Serpinf1 – SERPIN domain-containing protein, Cavia porcellus [H0VGU5]

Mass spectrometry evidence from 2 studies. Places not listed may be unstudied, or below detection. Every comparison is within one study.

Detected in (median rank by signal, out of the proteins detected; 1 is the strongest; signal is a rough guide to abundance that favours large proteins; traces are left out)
  sclera: rank 150 of 6100 (1 study)
  cochlea: rank 160 of 1300 (1 study)
  choroid: rank 1600 of 6700 (1 study)